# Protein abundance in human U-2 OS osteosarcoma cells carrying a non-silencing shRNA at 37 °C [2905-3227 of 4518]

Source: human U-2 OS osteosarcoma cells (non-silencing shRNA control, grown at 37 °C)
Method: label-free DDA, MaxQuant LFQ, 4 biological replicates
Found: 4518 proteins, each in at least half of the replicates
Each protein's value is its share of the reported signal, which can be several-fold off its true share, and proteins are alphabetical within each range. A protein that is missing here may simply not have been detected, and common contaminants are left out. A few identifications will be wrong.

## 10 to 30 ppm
AACS (Acetoacetyl-CoA synthetase)
ACAA1 (3-ketoacyl-CoA thiolase, peroxisomal)
ACAD9 (Complex I assembly factor ACAD9, mitochondrial)
ACP2 (Lysosomal acid phosphatase)
ACSF3 (Malonate--CoA ligase ACSF3, mitochondrial)
ADO (2-aminoethanethiol dioxygenase)
AGA (N(4)-(beta-N-acetylglucosaminyl)-L-asparaginase)
AKAP17A (A-kinase anchor protein 17A)
AKAP8L (A-kinase anchor protein 8-like)
ALDH5A1 (Succinate-semialdehyde dehydrogenase, mitochondrial)
ALG2 (Alpha-1,3/1,6-mannosyltransferase ALG2)
ANK2 (Ankyrin-2)
APOBEC3F (DNA dC->dU-editing enzyme APOBEC-3F)
ARFGEF1 (Brefeldin A-inhibited guanine nucleotide-exchange protein 1)
ARHGAP17 (Rho GTPase-activating protein 17)
ARHGAP29 (Rho GTPase-activating protein 29)
ARL6IP4 (ADP-ribosylation factor-like protein 6-interacting protein 4)
ARPIN (Arpin)
ARVCF (Splicing regulator ARVCF)
ASAP1 (Arf-GAP with SH3 domain, ANK repeat and PH domain-containing protein 1)
ASF1A (Histone chaperone ASF1A)
ASF1B (Histone chaperone ASF1B)
ATP6V0C (V-type proton ATPase 16 kDa proteolipid subunit c)
BCKDHA (2-oxoisovalerate dehydrogenase subunit alpha, mitochondrial)
BCS1L (Mitochondrial chaperone BCS1)
BET1 (BET1 homolog)
BICD2 (Protein bicaudal D homolog 2)
BRAF (Serine/threonine-protein kinase B-raf)
C11orf54 (Ester hydrolase C11orf54)
C7orf25 (UPF0415 protein C7orf25)
CALCOCO2 (Calcium-binding and coiled-coil domain-containing protein 2)
CAMK1 (Calcium/calmodulin-dependent protein kinase type 1)
CANT1 (Soluble calcium-activated nucleotidase 1)
CASK (Peripheral plasma membrane protein CASK)
CASP7 (Caspase-7)
CCDC22 (Coiled-coil domain-containing protein 22)
CCDC43 (Coiled-coil domain-containing protein 43)
CCDC93 (Coiled-coil domain-containing protein 93)
CCM2 (Cerebral cavernous malformations 2 protein)
CCZ1/CCZ1B (Vacuolar fusion protein CCZ1 homolog)
CD2BP2 (CD2 antigen cytoplasmic tail-binding protein 2)
CDC27 (Cell division cycle protein 27 homolog)
CDC34 (Ubiquitin-conjugating enzyme E2 R1)
CDC40 (Pre-mRNA-processing factor 17)
CDC73 (Parafibromin)
CDK9 (Cyclin-dependent kinase 9)
CERT1 (Ceramide transfer protein)
CHD1L (Chromodomain-helicase-DNA-binding protein 1-like)
CHID1 (Chitinase domain-containing protein 1)
CHMP1B (Charged multivesicular body protein 1b)
CHMP6 (Charged multivesicular body protein 6)
CIAO1 (Probable cytosolic iron-sulfur protein assembly protein CIAO1)
CLASP2 (CLIP-associating protein 2)
CLIP2 (CAP-Gly domain-containing linker protein 2)
CNOT3 (CCR4-NOT transcription complex subunit 3)
CNOT9 (CCR4-NOT transcription complex subunit 9)
CNPY4 (Protein canopy homolog 4)
COA3 (Cytochrome c oxidase assembly factor 3 homolog, mitochondrial)
COG5 (Conserved oligomeric Golgi complex subunit 5)
COG7 (Conserved oligomeric Golgi complex subunit 7)
COL6A2 (Collagen alpha-2(VI) chain)
COMTD1 (Catechol O-methyltransferase domain-containing protein 1)
COQ9 (Ubiquinone biosynthesis protein COQ9, mitochondrial)
CREG1 (Protein CREG1)
CRMP1 (Dihydropyrimidinase-related protein 1)
CRYL1 (Lambda-crystallin homolog)
CSNK1D/CSNK1E (Casein kinase I isoform delta)
CSPG4 (Chondroitin sulfate proteoglycan 4)
DAGLB (Diacylglycerol lipase-beta)
DBR1 (Lariat debranching enzyme)
DBT (Lipoamide acyltransferase component of branched-chain alpha-keto acid dehydrogenase complex, mitochondrial)
DCP1A (mRNA-decapping enzyme 1A)
DCPS (m7GpppX diphosphatase)
DDX31 (ATP-dependent DNA helicase DDX31)
DDX41 (Probable ATP-dependent RNA helicase DDX41)
DDX55 (ATP-dependent RNA helicase DDX55)
DGAT1 (Diacylglycerol O-acyltransferase 1)
DHODH (Dihydroorotate dehydrogenase (quinone), mitochondrial)
DHPS (Deoxyhypusine synthase)
DIMT1 (Dimethyladenosine transferase)
DNAJB2 (DnaJ homolog subfamily B member 2)
DNAJC1 (DnaJ homolog subfamily C member 1)
DNM1 (Dynamin-1)
DPF2 (Zinc finger protein ubi-d4)
DPP9 (Dipeptidyl peptidase 9)
DPY19L1 (Protein C-mannosyl-transferase DPY19L1)
DPYSL4 (Dihydropyrimidinase-related protein 4)
DYNLT1 (Dynein light chain Tctex-type 1)
EHD3 (EH domain-containing protein 3)
EMC10 (ER membrane protein complex subunit 10)
EMC8 (ER membrane protein complex subunit 8)
ENDOD1 (Endonuclease domain-containing 1 protein)
ENPP1 (Ectonucleotide pyrophosphatase/phosphodiesterase family member 1)
EOGT (EGF domain-specific O-linked N-acetylglucosamine transferase)
EP300 (Histone acetyltransferase p300)
ERAL1 (GTPase Era, mitochondrial)
ERI3 (ERI1 exoribonuclease 3)
ESF1 (ESF1 homolog)
EXOSC7 (Exosome complex component RRP42)
FADS1 (Acyl-CoA (8-3)-desaturase)
FANCD2 (Fanconi anemia group D2 protein)
FMR1 (Fragile X messenger ribonucleoprotein 1)
FRG1 (Protein FRG1)
FRMD8 (FERM domain-containing protein 8)
FUT8 (Alpha-(1,6)-fucosyltransferase)
GALC (Galactocerebrosidase)
GATAD2A (Transcriptional repressor p66-alpha)
GCDH (Glutaryl-CoA dehydrogenase, mitochondrial)
GCFC2 (Intron Large complex component GCFC2)
GCSH (Glycine cleavage system H protein, mitochondrial)
GGT7 (Glutathione hydrolase 7)
GINS4 (DNA replication complex GINS protein SLD5)
GIT1 (ARF GTPase-activating protein GIT1)
GLA (Alpha-galactosidase A)
GNAO1 (Guanine nucleotide-binding protein G(o) subunit alpha)
GNE (Bifunctional UDP-N-acetylglucosamine 2-epimerase/N-acetylmannosamine kinase)
GOSR2 (Golgi SNAP receptor complex member 2)
GPN1 (GPN-loop GTPase 1)
GSTM4/GSTM1 (Glutathione S-transferase Mu 4)
GTF2E1 (General transcription factor IIE subunit 1)
GYG1 (Glycogenin-1)
HACD2 (Very-long-chain (3R)-3-hydroxyacyl-CoA dehydratase 2)
HCCS (Holocytochrome c-type synthase)
HIGD1A (HIG1 domain family member 1A, mitochondrial)
HIP1 (Huntingtin-interacting protein 1)
HMGCL (Hydroxymethylglutaryl-CoA lyase, mitochondrial)
HSF1 (Heat shock factor protein 1)
HSPA12A (Heat shock 70 kDa protein 12A)
HSPB8 (Heat shock protein beta-8)
IFITM3/IFITM2/IFITM1 (Interferon-induced transmembrane protein 3)
IKBKG (NF-kappa-B essential modulator)
INTS14 (Integrator complex subunit 14)
ITCH (E3 ubiquitin-protein ligase Itchy homolog)
KIF23 (Kinesin-like protein KIF23)
KLHDC4 (Kelch domain-containing protein 4)
KRI1 (Protein KRI1 homolog)
LAMTOR3 (Ragulator complex protein LAMTOR3)
LCLAT1 (Lysocardiolipin acyltransferase 1)
LGALSL (Galectin-related protein)
LGMN (Legumain)
LIPA (Lysosomal acid lipase/cholesteryl ester hydrolase)
LOXL4 (Lysyl oxidase homolog 4)
MAN1B1 (Endoplasmic reticulum mannosyl-oligosaccharide 1,2-alpha-mannosidase)
MAPKAPK3 (MAP kinase-activated protein kinase 3)
MAVS (Mitochondrial antiviral-signaling protein)
MECP2 (Methyl-CpG-binding protein 2)
MEPCE (7SK snRNA methylphosphate capping enzyme)
MFN1 (Mitofusin-1)
MFSD10 (Major facilitator superfamily domain-containing protein 10)
MICA (MHC class I polypeptide-related sequence A)
MIOS (GATOR2 complex protein MIOS)
MIX23 (Protein MIX23)
MPP7 (MAGUK p55 subfamily member 7)
MRPL10 (Large ribosomal subunit protein uL10m)
MRPL14 (Large ribosomal subunit protein uL14m)
MRPL16 (Large ribosomal subunit protein uL16m)
MRPL17 (Large ribosomal subunit protein bL17m)
MRPL20 (Large ribosomal subunit protein bL20m)
MRPL21 (Large ribosomal subunit protein bL21m)
MRPL48 (Large ribosomal subunit protein mL48)
MRPL53 (Large ribosomal subunit protein mL53)
MRPL55 (Large ribosomal subunit protein mL55)
MRPL58 (Large ribosomal subunit protein mL62)
MRRF (Ribosome-recycling factor, mitochondrial)
MTMR2 (Phosphatidylinositol-3,5-bisphosphate 3-phosphatase MTMR2)
NCBP2 (Nuclear cap-binding protein subunit 2)
NCOA5 (Nuclear receptor coactivator 5)
NDC80 (Kinetochore protein NDC80 homolog)
NDRG2 (Protein NDRG2)
NDUFA11 (NADH dehydrogenase [ubiquinone] 1 alpha subcomplex subunit 11)
NDUFA3 (NADH dehydrogenase [ubiquinone] 1 alpha subcomplex subunit 3)
NDUFB1 (NADH dehydrogenase [ubiquinone] 1 beta subcomplex subunit 1)
NDUFB8 (NADH dehydrogenase [ubiquinone] 1 beta subcomplex subunit 8, mitochondrial)
NDUFS6 (NADH dehydrogenase [ubiquinone] iron-sulfur protein 6, mitochondrial)
NDUFS7 (NADH dehydrogenase [ubiquinone] iron-sulfur protein 7, mitochondrial)
NEDD4L (E3 ubiquitin-protein ligase NEDD4-like)
NEU1 (Sialidase-1)
NF1 (Neurofibromin)
NHSL3 (NHS-like protein 3)
NIPBL (Nipped-B-like protein)
NLE1 (Notchless protein homolog 1)
NME7 (Nucleoside diphosphate kinase homolog 7)
NOL9 (Polynucleotide 5'-hydroxyl-kinase NOL9)
NOVA2 (RNA-binding protein Nova-2)
NPTN (Neuroplastin)
NUBP1 (Cytosolic Fe-S cluster assembly factor NUBP1)
NUF2 (Kinetochore protein Nuf2)
ORC3 (Origin recognition complex subunit 3)
OSBPL8 (Oxysterol-binding protein-related protein 8)
OTUD7B (OTU domain-containing protein 7B)
OXA1L (Mitochondrial inner membrane protein OXA1L)
OXSM (3-oxoacyl-[acyl-carrier-protein] synthase, mitochondrial)
PAF1 (RNA polymerase II-associated factor 1 homolog)
PCID2 (PCI domain-containing protein 2)
PCYOX1L (Prenylcysteine oxidase 1-like)
PDXP (Chronophin)
PEF1 (Peflin)
PHC2 (Polyhomeotic-like protein 2)
PHIP (PH-interacting protein)
PHLDB1 (Pleckstrin homology-like domain family B member 1)
PHLDB2 (Pleckstrin homology-like domain family B member 2)
PI4KA (Phosphatidylinositol 4-kinase alpha)
PIP4K2A (Phosphatidylinositol 5-phosphate 4-kinase type-2 alpha)
PISD (Phosphatidylserine decarboxylase proenzyme, mitochondrial)
PLA2G15 (Lysosomal phospholipase A and acyltransferase)
PLCD3 (1-phosphatidylinositol 4,5-bisphosphate phosphodiesterase delta-3)
PLEKHA5 (Pleckstrin homology domain-containing family A member 5)
PM20D2 (Xaa-Arg dipeptidase)
PML (Protein PML)
PMM1 (Phosphomannomutase 1)
PNPLA6 (Patatin-like phospholipase domain-containing protein 6)
PODXL (Podocalyxin)
POLD3 (DNA polymerase delta subunit 3)
POLR1B (DNA-directed RNA polymerase I subunit RPA2)
POLR1E (DNA-directed RNA polymerase I subunit RPA49)
POLR1G (DNA-directed RNA polymerase I subunit RPA34)
POLR2E (DNA-directed RNA polymerases I, II, and III subunit RPABC1)
PPIL2 (RING-type E3 ubiquitin-protein ligase PPIL2)
PPIL3 (Peptidyl-prolyl cis-trans isomerase-like 3)
PPM1A (Protein phosphatase 1A)
PQBP1 (Polyglutamine-binding protein 1)
PREPL (Prolyl endopeptidase-like)
PRP4K (Serine/threonine-protein kinase PRP4 homolog)
PRUNE1 (Exopolyphosphatase PRUNE1)
PSMG2 (Proteasome assembly chaperone 2)
PTK2 (Focal adhesion kinase 1)
RAD23A (UV excision repair protein RAD23 homolog A)
RANBP6 (Ran-binding protein 6)
RBM34 (RNA-binding protein 34)
RBM42 (RNA-binding protein 42)
RBM7 (RNA-binding protein 7)
RDH14 (Retinol dehydrogenase 14)
RMND1 (Required for meiotic nuclear division protein 1 homolog)
RO60 (RNA-binding protein RO60)
RPIA (Ribose-5-phosphate isomerase)
RPL26L1 (Ribosomal protein uL24-like)
RPRD2 (Regulation of nuclear pre-mRNA domain-containing protein 2)
RRAS2 (Ras-related protein R-Ras2)
RTCA (RNA 3'-terminal phosphate cyclase)
RXRB (Retinoic acid receptor RXR-beta)
SBF1 (Myotubularin-related protein 5)
SCAF8 (SR-related and CTD-associated factor 8)
SCAMP2 (Secretory carrier-associated membrane protein 2)
SCD (Stearoyl-CoA desaturase)
SEC24B (Protein transport protein Sec24B)
SELENOO (Protein adenylyltransferase SelO, mitochondrial)
SERF2 (Small EDRK-rich factor 2)
SERPINE1 (Plasminogen activator inhibitor 1)
SERPINE2 (Glia-derived nexin)
SH3BP1 (SH3 domain-binding protein 1)
SHTN1 (Shootin-1)
SLAIN2 (SLAIN motif-containing protein 2)
SLC12A4 (Solute carrier family 12 member 4)
SLC25A4 (ADP/ATP translocase 1)
SLC27A1 (Long-chain fatty acid transport protein 1)
SLC29A1 (Equilibrative nucleoside transporter 1)
SLC30A7 (Zinc transporter 7)
SLC39A14 (Metal cation symporter ZIP14)
SLC7A1 (High affinity cationic amino acid transporter 1)
SMOC1 (SPARC-related modular calcium-binding protein 1)
SMPD4 (Sphingomyelin phosphodiesterase 4)
SMYD5 (Protein-lysine N-trimethyltransferase SMYD5)
SNF8 (Vacuolar-sorting protein SNF8)
SNX17 (Sorting nexin-17)
SNX4 (Sorting nexin-4)
SPART (Spartin)
SPC25 (Kinetochore protein Spc25)
SPG21 (Maspardin)
SQLE (Squalene monooxygenase)
SRSF4 (Serine/arginine-rich splicing factor 4)
STAG2 (Cohesin subunit SA-2)
STRN3 (Striatin-3)
STX16 (Syntaxin-16)
STX3 (Syntaxin-3)
STX4 (Syntaxin-4)
SYAP1 (Synapse-associated protein 1)
TBC1D15 (TBC1 domain family member 15)
TELO2 (Telomere length regulation protein TEL2 homolog)
TEP1 (Telomerase protein component 1)
TERF2IP (Telomeric repeat-binding factor 2-interacting protein 1)
TGIF2LX/TGIF2LY (Homeobox protein TGIF2LX)
TIA1 (Cytotoxic granule associated RNA binding protein TIA1)
TIMM10 (Mitochondrial import inner membrane translocase subunit Tim10)
TMED1 (Transmembrane emp24 domain-containing protein 1)
TMED3 (Transmembrane emp24 domain-containing protein 3)
TMEM126A (Transmembrane protein 126A)
TMSB15A/TMSB15B (Thymosin beta-15A)
TNC (Tenascin)
TNPO2 (Transportin-2)
TOR1AIP2 (Torsin-1A-interacting protein 2)
TPMT (Thiopurine S-methyltransferase)
TPST2 (Protein-tyrosine sulfotransferase 2)
TRADD (Tumor necrosis factor receptor type 1-associated DEATH domain protein)
TRIM33 (E3 ubiquitin-protein ligase TRIM33)
TRMT1 (tRNA (guanine(26)-N(2))-dimethyltransferase)
TRMT6 (tRNA (adenine(58)-N(1))-methyltransferase non-catalytic subunit TRM6)
UACA (Uveal autoantigen with coiled-coil domains and ankyrin repeats)
UBE2L6 (Ubiquitin/ISG15-conjugating enzyme E2 L6)
UBE4B (Ubiquitin conjugation factor E4 B)
UBFD1 (Ubiquitin domain-containing protein UBFD1)
UBL4A (Ubiquitin-like protein 4A)
UBXN6 (UBX domain-containing protein 6)
UCHL5 (Ubiquitin carboxyl-terminal hydrolase isozyme L5)
UFC1 (Ubiquitin-fold modifier-conjugating enzyme 1)
UQCC2 (Ubiquinol-cytochrome c reductase complex assembly factor 2)
USP3 (Ubiquitin carboxyl-terminal hydrolase 3)
USP34 (Ubiquitin carboxyl-terminal hydrolase 34)
UTP25 (U3 small nucleolar RNA-associated protein 25 homolog)
VPS37B (Vacuolar protein sorting-associated protein 37B)
VRK1 (Serine/threonine-protein kinase VRK1)
WAC (WW domain-containing adapter protein with coiled-coil)
WASHC4 (WASH complex subunit 4)
WDHD1 (WD repeat and HMG-box DNA-binding protein 1)
WDR26 (WD repeat-containing protein 26)
WDR48 (WD repeat-containing protein 48)
WDR74 (WD repeat-containing protein 74)
XPNPEP3 (Xaa-Pro aminopeptidase 3)
XRCC4 (DNA repair protein XRCC4)
XRN1 (5'-3' exoribonuclease 1)
ZC3HAV1L (Zinc finger CCCH-type antiviral protein 1-like)
ZNF512 (Zinc finger protein 512)
ZPR1 (Zinc finger protein ZPR1)
ZWILCH (Protein zwilch homolog)